# Homo sapiens NDUFA10 – NADH dehydrogenase [ubiquinone] 1 alpha subcomplex subunit 10, mitochondrial (entries 1 to 265 of 1063)

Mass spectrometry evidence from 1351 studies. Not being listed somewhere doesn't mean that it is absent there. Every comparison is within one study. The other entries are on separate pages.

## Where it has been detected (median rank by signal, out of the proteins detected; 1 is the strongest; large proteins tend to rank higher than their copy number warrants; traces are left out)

right ventricle myocardium [rank 82 of 2600 (1 study)]
left ventricle myocardium [rank 140 of 2700 (3 studies, 82 to 300)]
left ventricle [rank 200 of 5000 (5 studies, 130 to 340)]
interventricular septum [rank 260 of 5400 (1 study)]
soleus muscle [rank 240 of 4700 (2 studies, 230 to 260)]
right atrium [rank 280 of 5200 (2 studies, 270 to 280)]
heart left ventricle [rank 210 of 3100 (5 studies, 170 to 290)]
left atrium [rank 280 of 5300 (1 study)]
prostate tumor orthograft (Homo sapiens with Mus musculus) [rank 210 of 3000 (1 study)]
heart [rank 220 of 2400 (6 studies, 150 to 610)]
prefrontal cortex [rank 330 of 5000 (2 studies, 290 to 370)]
amygdala [rank 200 of 1700 (1 study)]
occipital artery [rank 310 of 4200 (1 study)]
right atrial appendage [rank 300 of 3900 (1 study)]
skeletal muscle fibers [rank 250 of 2200 (7 studies, 220 to 460)]
premotor cortex [rank 330 of 3700 (1 study)]
temporal cortex [rank 390 of 4800 (2 studies, 370 to 410)]
jejunal enterocytes [rank 450 of 6200 (1 study)]
sensorimotor cortex [rank 340 of 3200 (1 study)]
muscle-tendon tissue [rank 340 of 3000 (1 study)]
temporal artery [rank 410 of 4200 (1 study)]
kidney tubules [rank 450 of 5000 (1 study)]
valve interstitial cells [rank 570 of 7600 (1 study)]
proximal tubular epithelial cells [rank 530 of 6400 (1 study)]
cerebral cortex [rank 490 of 5500 (5 studies, 420 to 660)]
cardiac organoids [rank 490 of 5200 (2 studies, 280 to 690)]
kidney tubulointerstitium [rank 560 of 6800 (1 study)]
entorhinal cortex [rank 470 of 4800 (1 study)]
Merkel cell carcinoma xenograft tumor (Homo sapiens with Mus musculus) [rank 700 of 11000 (1 study)]
myocardium [rank 360 of 2800 (1 study)]
brainstem [rank 430 of 4000 (1 study)]
OV231 cells [rank 580 of 7200 (1 study)]
differentiated neural progenitor cells [rank 530 of 5900 (1 study)]
parietal cortex [rank 430 of 3700 (1 study)]
CA1 region of hippocampus [rank 520 of 5300 (1 study)]
type 2 skeletal muscle fibers [rank 310 of 1900 (1 study)]
left atrial appendage [rank 340 of 2200 (1 study)]
kidney cortex [rank 500 of 4600 (2 studies, 360 to 630)]
substantia nigra [rank 410 of 3200 (4 studies, 320 to 570)]
BT12 cells [rank 360 of 2400 (1 study)]
CD4+CCR6+ T cells [rank 520 of 5000 (1 study)]
skeletal muscle [rank 340 of 2100 (17 studies, middle half 260 to 420)]
type 1 skeletal muscle fibers [rank 320 of 1900 (1 study)]
retina [rank 480 of 4100 (2 studies, 470 to 480)]
colon goblet cells [rank 630 of 6800 (1 study)]
cerebellum [rank 470 of 3700 (5 studies, 300 to 820)]
temporal lobe [rank 490 of 3800 (1 study)]
middle temporal gyrus [rank 460 of 3200 (1 study)]
bile duct [rank 550 of 4600 (1 study)]
Flp-In T-REx 293 cells [rank 750 of 8300 (1 study)]
occipital cortex [rank 510 of 3800 (1 study)]
hippocampus [rank 530 of 4100 (4 studies, 330 to 660)]
VL-17A cells [rank 650 of 6100 (1 study)]
transplanted colon organoids [rank 580 of 4700 (1 study)]
brain [rank 590 of 4700 (5 studies, 390 to 1600)]
hippocampal graft (Homo sapiens with Mus musculus) [rank 760 of 7600 (1 study)]
lung microvascular endothelial cells [rank 610 of 4600 (1 study)]
H4 cells [rank 650 of 5100 (1 study)]
cardiac microtissue [rank 520 of 3300 (1 study)]
prostate cancer organoids [rank 770 of 7100 (1 study)]
dentate gyrus [rank 640 of 4900 (1 study)]
SK-MEL-2 cells [rank 760 of 6600 (1 study)]
adrenal medulla [rank 460 of 2400 (1 study)]
exocrine pancreas [rank 730 of 5800 (2 studies, 540 to 930)]
LS180 cells [rank 1000 of 11000 (1 study)]
organotypic epidermis [rank 800 of 6700 (1 study)]
NUGC-4 cells [rank 470 of 2300 (1 study)]
perirhinal cortex [rank 690 of 4900 (1 study)]
N/TERT-1 keratinocytes [rank 820 of 6900 (1 study)]
451Lu cells [rank 630 of 4000 (1 study)]
kidney [rank 530 of 2700 (10 studies, middle half 480 to 850)]
jejunal mucosa [rank 820 of 6400 (1 study)]
craniopharyngioma [rank 630 of 3600 (1 study)]
PSN1 cells [rank 990 of 8900 (1 study)]
lung endothelial cells [rank 970 of 8500 (1 study)]
KM12C cells [rank 870 of 6800 (1 study)]
AML blasts [rank 800 of 5800 (2 studies, 650 to 960)]
iPSC-derived cardiomyocytes [rank 720 of 4600 (8 studies, middle half 550 to 1000)]
aortic endothelial cells [rank 980 of 8600 (1 study)]
olfactory bulb [rank 590 of 3000 (2 studies, 480 to 700)]
mobilized peripheral blood CD34+ cells [rank 970 of 8300 (1 study)]
liver spheroids [rank 650 of 3700 (2 studies, 590 to 710)]
cancer-associated fibroblasts [rank 880 of 6700 (2 studies, 650 to 1100)]
kidney endothelial cells [rank 1000 of 8500 (1 study)]
white matter [rank 610 of 3100 (4 studies, 370 to 1300)]
RPMI-8226 cells [rank 860 of 6200 (2 studies, 800 to 920)]
retinal pigment epithelium [rank 930 of 7100 (1 study)]
iPSC-derived dopaminergic neurons [rank 1000 of 8800 (1 study)]
NB1 cells [rank 1000 of 8300 (2 studies, 940 to 1100)]
MFM223 and MDA-MB-231 cells [rank 940 of 6900 (1 study)]
iris [rank 600 of 2800 (1 study)]
liver endothelial cells [rank 1000 of 8400 (1 study)]
cardiac endothelial cells [rank 1000 of 8400 (1 study)]
intestinal epithelial cell monolayers [rank 840 of 5500 (1 study)]
brain endothelial cells [rank 1100 of 8500 (1 study)]
acute myeloid leukemia cells [rank 750 of 4300 (1 study)]
leukemic stem/progenitor cells [rank 1000 of 7800 (1 study)]
skin organoid epidermis [rank 970 of 7100 (1 study)]
bone marrow [rank 720 of 3800 (2 studies, 520 to 920)]
KMS-34 cells [rank 810 of 4700 (1 study)]
thoracic aorta [rank 980 of 6800 (1 study)]
CD8+ CAR-T cells [rank 960 of 6400 (1 study)]
anterior lens capsule [rank 890 of 5500 (1 study)]
UMRC-2 cells [rank 600 of 2400 (1 study)]
mesangial cells [rank 1000 of 6800 (1 study)]
frontal cortex [rank 750 of 3700 (5 studies, 460 to 920)]
memory T cells [rank 930 of 5500 (1 study)]
JJN-3 cells [rank 1100 of 8400 (1 study)]
peripheral blood leukemia cells [rank 940 of 5600 (3 studies, 940 to 960)]
KM12SM cells [rank 1000 of 6700 (1 study)]
LS1034 cells [rank 1100 of 7900 (1 study)]
TT cells [rank 1100 of 8100 (1 study)]
synovial membrane [rank 1100 of 7000 (1 study)]
esophagus [rank 750 of 3400 (5 studies, 220 to 1100)]
OVCAR-3 cells [rank 1100 of 7300 (3 studies, 960 to 1400)]
intermediate monocytes [rank 820 of 4100 (1 study)]
motor cortex [rank 710 of 3000 (1 study)]
low-grade serous ovarian carcinoma cell lines [rank 950 of 5500 (1 study)]
monocytes (Homo sapiens with Zika virus) [rank 690 of 2800 (1 study)]
KM12L4a cells [rank 980 of 5600 (1 study)]
iPSC-derived cardioids [rank 890 of 4600 (1 study)]
GSC456 glioblastoma stem cells [rank 1100 of 7000 (1 study)]
primary hepatocytes [rank 930 of 4900 (3 studies, 830 to 1000)]
PEO1 cells [rank 1000 of 6300 (1 study)]
SW620 cells [rank 1100 of 6500 (5 studies, 710 to 1700)]
KYSE-270 cells [rank 1200 of 8300 (1 study)]
pancreatic duct-like organoids [rank 960 of 5200 (2 studies, 890 to 1000)]
HepG2 cells [rank 1000 of 5800 (21 studies, middle half 710 to 1200)]
iPSC-derived neuronal cells [rank 1200 of 7600 (1 study)]
naive T cells [rank 990 of 5400 (1 study)]
peripheral blood AML blasts [rank 1000 of 5500 (1 study)]
MEG-01 cells [rank 1200 of 7300 (2 studies, 880 to 1400)]
endothelial colony forming cells [rank 1200 of 8300 (1 study)]
AML cells [rank 1000 of 6000 (3 studies, 610 to 1100)]
medulloblastoma [rank 1200 of 7700 (2 studies, 1000 to 1400)]
A549 cells (Homo sapiens with Influenza A virus) [rank 1200 of 7100 (4 studies, 900 to 1200)]
A549 cells (Homo sapiens with Human adenovirus C serotype 5) [rank 1000 of 5600 (1 study)]
MCF10A cells [rank 1000 of 5600 (9 studies, middle half 820 to 1300)]
VCaP cells [rank 1100 of 6300 (2 studies, 1000 to 1200)]
H441 cells [rank 1200 of 7600 (3 studies, 1100 to 1700)]
iPSC-derived retinal pigment epithelium [rank 1200 of 7600 (1 study)]
DKFZ-BT40 cells [rank 1000 of 5600 (1 study)]
blood outgrowth endothelial cells [rank 1300 of 8300 (1 study)]
granulosa cells [rank 880 of 4000 (4 studies, 560 to 1300)]
HepAD38 cells [rank 930 of 4400 (1 study)]
LX-2 cells [rank 1200 of 7300 (2 studies, 1100 to 1300)]
pericytes [rank 1100 of 6500 (1 study)]
liver metastasis [rank 1200 of 7000 (1 study)]
iPSC-derived neurons [rank 1200 of 6800 (6 studies, 830 to 2600)]
hepatocyte spheroids [rank 810 of 3200 (3 studies, 540 to 990)]
prostate cancer cells [rank 1300 of 8400 (2 studies, 1200 to 1400)]
cholangiocytes [rank 1200 of 7500 (1 study)]
A549 cells [rank 1100 of 6200 (28 studies, middle half 1000 to 1400)]
LP-1 cells [rank 1300 of 8100 (1 study)]
myospheres [rank 720 of 2500 (1 study)]
Purkinje cells [rank 840 of 3400 (1 study)]
HL-60 cells [rank 980 of 4600 (6 studies, 760 to 3700)]
monocyte-derived mature dendritic cells (Homo sapiens with Human alphaherpesvirus 2) [rank 910 of 3900 (1 study)]
peripheral blood mononuclear cells [rank 1100 of 5900 (5 studies, 940 to 1400)]
BE(2)-C cells [rank 1100 of 5400 (2 studies, 840 to 1300)]
MCF7 and T47D cells [rank 1300 of 7400 (1 study)]
THP-1 macrophages (Homo sapiens with Vaccinia virus) [rank 1200 of 7200 (1 study)]
chronic lymphocytic leukemia cells [rank 910 of 3800 (3 studies, 740 to 930)]
NCI-H929 cells [rank 1400 of 8500 (1 study)]
143B cells [rank 1000 of 4500 (1 study)]
neural stem cells [rank 1400 of 8400 (2 studies, 1300 to 1400)]
CD34+ hematopoietic stem/progenitor cells [rank 1200 of 7000 (1 study)]
pancreas [rank 1000 of 4500 (5 studies, 870 to 1800)]
differentiated neurons [rank 850 of 3200 (1 study)]
brown adipocytes [rank 830 of 3100 (1 study)]
SCaBER cells [rank 1100 of 5400 (1 study)]
MKN45 cells [rank 740 of 2400 (1 study)]
adrenal gland [rank 1200 of 6300 (3 studies, 620 to 2200)]
CD4+ CAR-T cells [rank 1100 of 5100 (1 study)]
neural progenitor cells [rank 1300 of 7300 (3 studies, 770 to 1700)]
colon mucosa [rank 1000 of 4600 (2 studies, 910 to 1100)]
tumor-associated macrophages [rank 1000 of 4700 (2 studies, 780 to 1300)]
hepatocytes [rank 900 of 3500 (7 studies, 490 to 1100)]
skin tumor [rank 1200 of 6500 (1 study)]
cytotrophoblast progenitor cells [rank 820 of 2900 (1 study)]
MOLM-13 cells [rank 1100 of 4800 (4 studies, 980 to 1200)]
IMR-90 cells [rank 1300 of 7500 (1 study)]
peripheral blood leukocytes [rank 980 of 4100 (1 study)]
EBC-1 cells [rank 1300 of 7100 (1 study)]
medulloblastoma tumor [rank 1400 of 8300 (1 study)]
pancreatic cancer cells [rank 1200 of 6300 (3 studies, 850 to 2600)]
subcutaneous adipose tissue [rank 970 of 3900 (3 studies, 860 to 1400)]
A549-hACE2 cells [rank 1300 of 6700 (1 study)]
astrocytes [rank 1200 of 5600 (1 study)]
DKFZ-BT66 cells [rank 1200 of 5700 (1 study)]
glioblastoma primary cells [rank 880 of 3200 (1 study)]
HepaRG cells [rank 740 of 2200 (3 studies, 680 to 990)]
diffuse intrinsic pontine glioma cells [rank 810 of 2600 (1 study)]
jejunal enteroids [rank 1300 of 6700 (1 study)]
TEX cells [rank 1300 of 6800 (1 study)]
colon cancer cells [rank 1200 of 6100 (1 study)]
kidney tubular epithelial cells [rank 1500 of 9200 (1 study)]
cerebellar cortex [rank 620 of 1500 (1 study)]
teratoma [rank 930 of 3400 (1 study)]
colon organoids [rank 1200 of 5400 (2 studies, 970 to 1400)]
dental pulp stem cells [rank 1100 of 4400 (1 study)]
SW1463 cells [rank 1500 of 8600 (1 study)]
microglia [rank 1400 of 7200 (1 study)]
monocytes [rank 860 of 2800 (3 studies, 580 to 1200)]
B cells [rank 870 of 2900 (3 studies, 750 to 1500)]
U-87 MG cells [rank 1400 of 7400 (3 studies, 960 to 1500)]
UPMD2 cells [rank 910 of 3200 (1 study)]
A549-hACE2 cells (Homo sapiens with Severe acute respiratory syndrome coronavirus 2) [rank 1300 of 6700 (1 study)]
Ewing sarcoma cells [rank 1400 of 7300 (1 study)]
HBLAK cells [rank 800 of 2400 (1 study)]
liver [rank 1100 of 4700 (21 studies, middle half 830 to 1200)]
NCI-H2030 cells [rank 1200 of 5600 (2 studies, 1200 to 1300)]
MOLT-4 cells [rank 1200 of 5600 (2 studies, 900 to 1500)]
CD34+ bone marrow cells [rank 1100 of 4100 (1 study)]
BLM cells [rank 1400 of 7700 (1 study)]
JHOC-5 cells [rank 1400 of 6900 (2 studies, 1200 to 1500)]
iPSC-derived cardiac cells [rank 1400 of 6800 (1 study)]
amniotic fluid cells [rank 860 of 2700 (1 study)]
ileum [rank 990 of 3500 (1 study)]
DAOY cells [rank 1300 of 5900 (2 studies, 1100 to 1500)]
LS174T cells [rank 1100 of 4700 (2 studies, 780 to 1500)]
rectal cancer [rank 1100 of 4000 (1 study)]
HBEC3-KT cells [rank 1100 of 4600 (1 study)]
head and neck squamous cell carcinoma tumor [rank 1600 of 9200 (1 study)]
bone marrow plasma cells [rank 1200 of 4900 (2 studies, 1100 to 1300)]
neurons [rank 1300 of 5800 (1 study)]
MV4-11 cells [rank 1400 of 6700 (5 studies, 1100 to 2400)]
induced neurons [rank 1300 of 5900 (5 studies, 730 to 1600)]
RD cells (Homo sapiens with Enterovirus A71) [rank 850 of 2600 (1 study)]
AMO-1 cells [rank 1200 of 5300 (1 study)]
urothelial cells [rank 1500 of 7500 (1 study)]
gastric cancer cell lines [rank 1500 of 7500 (1 study)]
BT40 cells [rank 1100 of 4600 (1 study)]
monocyte-derived mature dendritic cells (Homo sapiens with Human alphaherpesvirus 1) [rank 1100 of 3900 (1 study)]
bladder cancer cell lines [rank 1200 of 4900 (1 study)]
BT-20 cells [rank 1300 of 6000 (2 studies, 1300 to 1400)]
RCC4 cells [rank 1400 of 6300 (1 study)]
IMR-32 cells [rank 960 of 3200 (1 study)]
iPSC-derived astrocytes (Homo sapiens with JC polyomavirus) [rank 1500 of 7600 (1 study)]
ovarian tumor [rank 1500 of 7300 (3 studies, 1500 to 2000)]
HUVEC [rank 1400 of 6300 (6 studies, 950 to 1600)]
EA.hy926 cells [rank 1500 of 7900 (2 studies)]
honeycomb cyst airway [rank 1000 of 3500 (1 study)]
MEL202 R625G-DEG cells [rank 1500 of 7900 (1 study)]
bronchoalveolar lavage fluid [rank 1200 of 4600 (1 study)]
A549 cells (Homo sapiens with Severe acute respiratory syndrome coronavirus 2) [rank 1100 of 4100 (4 studies, 1000 to 1500)]
tumor pericytes [rank 1300 of 5600 (1 study)]
astrocytes (Homo sapiens with Human immunodeficiency virus 1 with Severe acute respiratory syndrome coronavirus 2) [rank 1300 of 5600 (1 study)]
cerebral organoids [rank 1300 of 5400 (7 studies, 1000 to 2300)]
medulla oblongata [rank 930 of 2900 (1 study)]
CuFi-5 cells [rank 1000 of 3700 (1 study)]
urothelial cells (Homo sapiens with BK polyomavirus) [rank 1500 of 7500 (1 study)]
fibroblasts (Homo sapiens with Human betaherpesvirus 5) [rank 1400 of 6900 (1 study)]
ARPE-19 cells [rank 1400 of 6600 (2 studies, 1300 to 1500)]
gingival epithelial cells [rank 590 of 1100 (1 study)]
SU.86.86 cells [rank 1600 of 7900 (1 study)]
SH-SY5Y cells [rank 1500 of 7300 (14 studies, middle half 1100 to 1900)]
Tig120 fibroblasts [rank 1000 of 3500 (1 study)]
iPSC-derived midbrain dopaminergic neurons [rank 1400 of 6800 (2 studies, 1400 to 1500)]
CD8+ T cell clones [rank 940 of 2800 (1 study)]
esophageal epithelium [rank 880 of 2500 (1 study)]
stem cell-derived cardiomyocyte aggregates [rank 1100 of 4000 (1 study)]
dorsolateral prefrontal cortex [rank 940 of 2800 (1 study)]
mature monocyte-derived dendritic cells (Homo sapiens with human herpesvirus 2) [rank 1100 of 3800 (1 study)]
cortical organoids [rank 1200 of 4900 (4 studies, 980 to 1600)]